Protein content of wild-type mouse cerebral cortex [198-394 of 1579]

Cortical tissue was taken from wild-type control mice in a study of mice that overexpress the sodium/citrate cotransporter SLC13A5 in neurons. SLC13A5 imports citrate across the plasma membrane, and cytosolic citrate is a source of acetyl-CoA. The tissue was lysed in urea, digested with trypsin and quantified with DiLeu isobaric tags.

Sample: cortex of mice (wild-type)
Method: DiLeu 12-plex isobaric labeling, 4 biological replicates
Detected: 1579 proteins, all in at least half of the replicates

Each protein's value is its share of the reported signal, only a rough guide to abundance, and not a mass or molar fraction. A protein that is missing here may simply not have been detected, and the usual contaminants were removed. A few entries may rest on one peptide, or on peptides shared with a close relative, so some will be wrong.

| Symbol | Accession | Description | Abundance (%) |
| --- | --- | --- | --- |
| Dnm3 | Q8BZ98 | Dynamin-3 | 0.13 |
| Opa1 | P58281 | Dynamin-like GTPase OPA1, mitochondrial | 0.13 |
| Slc25a11 | Q9CR62 | Mitochondrial 2-oxoglutarate/malate carrier protein | 0.13 |
| Apoe | P08226 | Apolipoprotein E | 0.13 |
| Hnrnpu | Q8VEK3 | Heterogeneous nuclear ribonucleoprotein U | 0.13 |
| Rab3a | P63011 | Ras-related protein Rab-3A | 0.13 |
| Fh | P97807 | Fumarate hydratase, mitochondrial | 0.13 |
| Ldha | P06151 | L-lactate dehydrogenase A chain | 0.13 |
| Hsp90b1 | P08113 | Endoplasmin | 0.13 |
| Slc1a3 | P56564 | Excitatory amino acid transporter 1 | 0.13 |
| Ctnnb1 | Q02248 | Catenin beta-1 | 0.13 |
| Atp5f1c | Q91VR2 | ATP synthase F(1) complex subunit gamma, mitochondrial | 0.13 |
| Ndufb10 | Q9DCS9 | NADH dehydrogenase [ubiquinone] 1 beta subcomplex subunit 10 | 0.13 |
| Hsph1 | Q61699 | Heat shock protein 105 kDa | 0.12 |
| Prdx5 | P99029 | Peroxiredoxin-5, mitochondrial | 0.12 |
| Cyc1 | Q9D0M3 | Cytochrome c1, heme protein, mitochondrial | 0.12 |
| Dclk1 | Q9JLM8 | Serine/threonine-protein kinase DCLK1 | 0.12 |
| Ppia | P17742 | Peptidyl-prolyl cis-trans isomerase A | 0.12 |
| Tmod2 | Q9JKK7 | Tropomodulin-2 | 0.12 |
| Gpm6a | P35802 | Neuronal membrane glycoprotein M6-a | 0.12 |
| Cs | Q9CZU6 | Citrate synthase, mitochondrial | 0.12 |
| Dnm1l | Q8K1M6 | Dynamin-1-like protein | 0.12 |
| Cct6a | P80317 | T-complex protein 1 subunit zeta | 0.12 |
| Sh3gl2 | Q62420 | Endophilin-A1 | 0.12 |
| Oxr1 | Q4KMM3 | Oxidation resistance protein 1 | 0.12 |
| Usp5 | P56399 | Ubiquitin carboxyl-terminal hydrolase 5 | 0.12 |
| Dpysl3 | Q62188 | Dihydropyrimidinase-related protein 3 | 0.12 |
| Slc25a5 | P51881 | ADP/ATP translocase 2 | 0.12 |
| Sv2b | Q8BG39 | Synaptic vesicle glycoprotein 2B | 0.12 |
| Gria2 | P23819 | Glutamate receptor 2 | 0.12 |
| Gprin1 | Q3UNH4 | G protein-regulated inducer of neurite outgrowth 1 | 0.12 |
| Bin1 | O08539 | Myc box-dependent-interacting protein 1 | 0.12 |
| Rtn4 | Q99P72 | Reticulon-4 | 0.12 |
| Slc25a22 | Q9D6M3 | Mitochondrial glutamate carrier 1 | 0.12 |
| Ndufs2 | Q91WD5 | NADH dehydrogenase [ubiquinone] iron-sulfur protein 2, mitochondrial | 0.12 |
| Capza2 | P47754 | F-actin-capping protein subunit alpha-2 | 0.11 |
| Sod1 | P08228 | Superoxide dismutase [Cu-Zn] | 0.11 |
| Pebp1 | P70296 | Phosphatidylethanolamine-binding protein 1 | 0.11 |
| Dpysl4 | O35098 | Dihydropyrimidinase-related protein 4 | 0.11 |
| Napb | P28663 | Beta-soluble NSF attachment protein | 0.11 |
| Anxa6 | P14824 | Annexin A6 | 0.11 |
| Ppp3ca | P63328 | Protein phosphatase 3 catalytic subunit alpha | 0.11 |
| Ldhb | P16125 | L-lactate dehydrogenase B chain | 0.11 |
| Prdx1 | P35700 | Peroxiredoxin-1 | 0.11 |
| Cct8 | P42932 | T-complex protein 1 subunit theta | 0.11 |
| Vim | P20152 | Vimentin | 0.11 |
| Tuba4a | P68368 | Tubulin alpha-4A chain | 0.11 |
| Slc17a7 | Q3TXX4 | Vesicular glutamate transporter 1 | 0.11 |
| Ak1 | Q9R0Y5 | Adenylate kinase isoenzyme 1 | 0.11 |
| Hba | P01942 | Hemoglobin subunit alpha | 0.11 |
| Atp1b2 | P14231 | Sodium/potassium-transporting ATPase subunit beta-2 | 0.11 |
| Palm | Q9Z0P4 | Paralemmin-1 | 0.11 |
| Matr3 | Q8K310 | Matrin-3 | 0.11 |
| Idh3g | P70404 | Isocitrate dehydrogenase [NAD] subunit gamma 1, mitochondrial | 0.11 |
| Bpnt1 | Q9Z0S1 | 3'(2'),5'-bisphosphate nucleotidase 1 | 0.11 |
| Phyhip | Q8K0S0 | Phytanoyl-CoA hydroxylase-interacting protein | 0.11 |
| Arhgdia | Q99PT1 | Rho GDP-dissociation inhibitor 1 | 0.11 |
| Tppp | Q7TQD2 | Tubulin polymerization-promoting protein | 0.1 |
| Dbn1 | Q9QXS6 | Drebrin | 0.1 |
| Mapk1 | P63085 | Mitogen-activated protein kinase 1 | 0.1 |
| Rab3c | P62823 | Ras-related protein Rab-3C | 0.1 |
| Pc | Q05920 | Pyruvate carboxylase, mitochondrial | 0.1 |
| Prdx3 | P20108 | Thioredoxin-dependent peroxide reductase, mitochondrial | 0.1 |
| Ddx39b | Q9Z1N5 | Spliceosome RNA helicase Ddx39b | 0.1 |
| Atp5pb | Q9CQQ7 | ATP synthase peripheral stalk subunit b, mitochondrial | 0.1 |
| Prdx2 | Q61171 | Peroxiredoxin-2 | 0.1 |
| Dpysl5 | Q9EQF6 | Dihydropyrimidinase-related protein 5 | 0.1 |
| Snca | O55042 | Alpha-synuclein | 0.1 |
| Cct5 | P80316 | T-complex protein 1 subunit epsilon | 0.1 |
| Canx | P35564 | Calnexin | 0.1 |
| Synpo | Q8CC35 | Synaptopodin | 0.1 |
| Ndufa12 | Q7TMF3 | NADH dehydrogenase [ubiquinone] 1 alpha subcomplex subunit 12 | 0.1 |
| Phgdh | Q61753 | D-3-phosphoglycerate dehydrogenase | 0.1 |
| Nrcam | Q810U4 | Neuronal cell adhesion molecule | 0.1 |
| Oxct1 | Q9D0K2 | Succinyl-CoA:3-ketoacid coenzyme A transferase 1, mitochondrial | 0.1 |
| Cox4i1 | P19783 | Cytochrome c oxidase subunit 4 isoform 1, mitochondrial | 0.1 |
| Pfkl | P12382 | ATP-dependent 6-phosphofructokinase, liver type | 0.1 |
| Aak1 | Q3UHJ0 | AP2-associated protein kinase 1 | 0.1 |
| Fabp5 | Q05816 | Fatty acid-binding protein 5 | 0.099 |
| Atp6v1c1 | Q9Z1G3 | V-type proton ATPase subunit C 1 | 0.099 |
| Acat1 | Q8QZT1 | Acetyl-CoA acetyltransferase, mitochondrial | 0.099 |
| Otub1 | Q7TQI3 | Ubiquitin thioesterase OTUB1 | 0.099 |
| Igsf8 | Q8R366 | Immunoglobulin superfamily member 8 | 0.098 |
| Coro2b | Q8BH44 | Coronin-2B | 0.097 |
| Atp6v0d1 | P51863 | V-type proton ATPase subunit d 1 | 0.097 |
| Uchl1 | Q9R0P9 | Ubiquitin carboxyl-terminal hydrolase isozyme L1 | 0.096 |
| Fkbp1a | P26883 | Peptidyl-prolyl cis-trans isomerase FKBP1A | 0.095 |
| Ctsb | P10605 | Cathepsin B | 0.095 |
| Pak1 | O88643 | Serine/threonine-protein kinase PAK 1 | 0.094 |
| Nckap1 | P28660 | Nck-associated protein 1 | 0.094 |
| Hnrnpa3 | Q8BG05 | Heterogeneous nuclear ribonucleoprotein A3 | 0.093 |
| Csrp1 | P97315 | Cysteine and glycine-rich protein 1 | 0.093 |
| Slc8a2 | Q8K596 | Sodium/calcium exchanger 2 | 0.093 |
| Slc4a4 | O88343 | Electrogenic sodium bicarbonate cotransporter 1 | 0.092 |
| Wdr7 | Q920I9 | WD repeat-containing protein 7 | 0.092 |
| Lancl2 | Q9JJK2 | LanC-like protein 2 | 0.092 |
| Ppp3r1 | Q63810 | Calcineurin subunit B type 1 | 0.092 |
| Efhd2 | Q9D8Y0 | EF-hand domain-containing protein D2 | 0.092 |
| Atp6v1d | P57746 | V-type proton ATPase subunit D | 0.092 |
| Nrxn1 | Q9CS84 | Neurexin-1 | 0.092 |
| Ndufc2 | Q9CQ54 | NADH dehydrogenase [ubiquinone] 1 subunit C2 | 0.092 |
| H4c1 | P62806 | Histone H4 | 0.092 |
| Psma5 | Q9Z2U1 | Proteasome subunit alpha type-5 | 0.091 |
| Sfxn3 | Q91V61 | Sideroflexin-3 | 0.091 |
| Rab7a | P51150 | Ras-related protein Rab-7a | 0.091 |
| Vamp2 | P63044 | Vesicle-associated membrane protein 2 | 0.091 |
| Aldh5a1 | Q8BWF0 | Succinate-semialdehyde dehydrogenase, mitochondrial | 0.09 |
| Ap3d1 | O54774 | AP-3 complex subunit delta-1 | 0.09 |
| Hint1 | P70349 | Adenosine 5'-monophosphoramidase HINT1 | 0.09 |
| Thy1 | P01831 | Thy-1 membrane glycoprotein | 0.089 |
| Dlat | Q8BMF4 | Dihydrolipoyllysine-residue acetyltransferase component of pyruvate dehydrogenase complex, mitochondrial | 0.089 |
| Cdc42 | P60766 | Cell division control protein 42 homolog | 0.089 |
| Cltb | Q6IRU5 | Clathrin light chain B | 0.089 |
| Khsrp | Q3U0V1 | Far upstream element-binding protein 2 | 0.088 |
| Arpc4 | P59999 | Actin-related protein 2/3 complex subunit 4 | 0.088 |
| Ndufa10 | Q99LC3 | NADH dehydrogenase [ubiquinone] 1 alpha subcomplex subunit 10, mitochondrial | 0.087 |
| Prkcb | P68404 | Protein kinase C beta type | 0.087 |
| Vdac3 | Q60931 | Non-selective voltage-gated ion channel VDAC3 | 0.087 |
| Arpc1a | Q9R0Q6 | Actin-related protein 2/3 complex subunit 1A | 0.086 |
| Stmn1 | P54227 | Stathmin | 0.086 |
| Stx1a | O35526 | Syntaxin-1A | 0.086 |
| Epb41l2 | O70318 | Band 4.1-like protein 2 | 0.086 |
| Phb2 | O35129 | Prohibitin-2 | 0.085 |
| Pde2a | Q922S4 | cGMP-dependent 3',5'-cyclic phosphodiesterase | 0.085 |
| Rph3a | P47708 | Rabphilin-3A | 0.085 |
| Dpp10 | Q6NXK7 | Inactive dipeptidyl peptidase 10 | 0.085 |
| Nsfl1c | Q9CZ44 | NSFL1 cofactor p47 | 0.085 |
| Vps35 | Q9EQH3 | Vacuolar protein sorting-associated protein 35 | 0.085 |
| Pgm2l1 | Q8CAA7 | Glucose 1,6-bisphosphate synthase | 0.085 |
| Map2k1 | P31938 | Dual specificity mitogen-activated protein kinase kinase 1 | 0.084 |
| Grm2 | Q14BI2 | Metabotropic glutamate receptor 2 | 0.084 |
| Lgi1 | Q9JIA1 | Leucine-rich glioma-inactivated protein 1 | 0.084 |
| Prkar2b | P31324 | cAMP-dependent protein kinase type II-beta regulatory subunit | 0.083 |
| Homer1 | Q9Z2Y3 | Homer protein homolog 1 | 0.082 |
| Rack1 | P68040 | Small ribosomal subunit protein RACK1 | 0.081 |
| Fmnl2 | A2APV2 | Formin-like protein 2 | 0.081 |
| Tom1l2 | Q5SRX1 | TOM1-like protein 2 | 0.081 |
| Ndrg2 | Q9QYG0 | Protein NDRG2 | 0.081 |
| Dynll1 | P63168 | Dynein light chain 1, cytoplasmic | 0.081 |
| Rac1 | P63001 | Ras-related C3 botulinum toxin substrate 1 | 0.081 |
| Tagln3 | Q9R1Q8 | Transgelin-3 | 0.08 |
| Aldh7a1 | Q9DBF1 | Alpha-aminoadipic semialdehyde dehydrogenase | 0.08 |
| Septin6 | Q9R1T4 | Septin-6 | 0.08 |
| Atp2b4 | Q6Q477 | Plasma membrane calcium-transporting ATPase 4 | 0.08 |
| Ndufs3 | Q9DCT2 | NADH dehydrogenase [ubiquinone] iron-sulfur protein 3, mitochondrial | 0.08 |
| Lmna | P48678 | Prelamin-A/C | 0.08 |
| Calb2 | Q08331 | Calretinin | 0.08 |
| Ptprs | B0V2N1 | Receptor-type tyrosine-protein phosphatase S | 0.08 |
| Atp8a1 | P70704 | Phospholipid-transporting ATPase IA | 0.079 |
| Aars1 | Q8BGQ7 | Alanine--tRNA ligase, cytoplasmic | 0.079 |
| Hspe1 | Q64433 | 10 kDa heat shock protein, mitochondrial | 0.079 |
| Mog | Q61885 | Myelin-oligodendrocyte glycoprotein | 0.078 |
| Arf1 | P84078 | ADP-ribosylation factor 1 | 0.078 |
| St13 | Q99L47 | Hsc70-interacting protein | 0.078 |
| Maoa | Q64133 | Amine oxidase [flavin-containing] A | 0.078 |
| Hnrnpl | Q8R081 | Heterogeneous nuclear ribonucleoprotein L | 0.078 |
| Slc6a11 | P31650 | Sodium- and chloride-dependent GABA transporter 3 | 0.078 |
| Baiap2 | Q8BKX1 | BAR/IMD domain-containing adapter protein 2 | 0.078 |
| Clta | O08585 | Clathrin light chain A | 0.078 |
| Ube2n | P61089 | Ubiquitin-conjugating enzyme E2 N | 0.077 |
| Coro1c | Q9WUM4 | Coronin-1C | 0.077 |
| Akap5 | D3YVF0 | A-kinase anchor protein 5 | 0.077 |
| Ndufa11 | Q9D8B4 | NADH dehydrogenase [ubiquinone] 1 alpha subcomplex subunit 11 | 0.077 |
| Lsamp | Q8BLK3 | Limbic system-associated membrane protein | 0.077 |
| Rpl5 | P47962 | Large ribosomal subunit protein uL18 | 0.076 |
| Mtnd5 | P03921 | NADH-ubiquinone oxidoreductase chain 5 | 0.076 |
| Flot1 | O08917 | Flotillin-1 | 0.075 |
| Camk2g | Q923T9 | Calcium/calmodulin-dependent protein kinase type II subunit gamma | 0.075 |
| Ndufv1 | Q91YT0 | NADH dehydrogenase [ubiquinone] flavoprotein 1, mitochondrial | 0.075 |
| Sncb | Q91ZZ3 | Beta-synuclein | 0.075 |
| Tomm70 | Q9CZW5 | Mitochondrial import receptor subunit TOM70 | 0.075 |
| Actr3 | Q99JY9 | Actin-related protein 3 | 0.075 |
| Mpp2 | Q9WV34 | MAGUK p55 subfamily member 2 | 0.075 |
| Eif5a | P63242 | Eukaryotic translation initiation factor 5A-1 | 0.075 |
| Park7 | Q99LX0 | Parkinson disease protein 7 homolog | 0.075 |
| Bsg | P18572 | Basigin | 0.074 |
| Psat1 | Q99K85 | Phosphoserine aminotransferase | 0.074 |
| Dstn | Q9R0P5 | Destrin | 0.074 |
| Hist1h2bp | Q8CGP2 | Histone H2B type 1-P | 0.074 |
| Ddx1 | Q91VR5 | ATP-dependent RNA helicase DDX1 | 0.074 |
| Mag | P20917 | Myelin-associated glycoprotein | 0.074 |
| Ehd3 | Q9QXY6 | EH domain-containing protein 3 | 0.074 |
| Dnajc6 | Q80TZ3 | Auxilin | 0.074 |
| Ntm | Q99PJ0 | Neurotrimin | 0.073 |
| Lasp1 | Q61792 | LIM and SH3 domain protein 1 | 0.073 |
| Gpm6b | P35803 | Neuronal membrane glycoprotein M6-b | 0.073 |
| Ppa2 | Q91VM9 | Inorganic pyrophosphatase 2, mitochondrial | 0.073 |
| Pde1a | Q61481 | Dual specificity calcium/calmodulin-dependent 3',5'-cyclic nucleotide phosphodiesterase 1A | 0.073 |
| Sod2 | P09671 | Superoxide dismutase [Mn], mitochondrial | 0.073 |
| Gnai2 | P08752 | Guanine nucleotide-binding protein G(i) subunit alpha-2 | 0.073 |
| Syncrip | Q7TMK9 | Heterogeneous nuclear ribonucleoprotein Q | 0.072 |
| Mtch2 | Q791V5 | Mitochondrial carrier homolog 2 | 0.072 |
| Icam5 | Q60625 | Intercellular adhesion molecule 5 | 0.072 |
| Syp | Q62277 | Synaptophysin | 0.072 |
| Asrgl1 | Q8C0M9 | Isoaspartyl peptidase/L-asparaginase | 0.072 |
| Hnrnpd | Q60668 | Heterogeneous nuclear ribonucleoprotein D0 | 0.072 |
| Cct2 | P80314 | T-complex protein 1 subunit beta | 0.071 |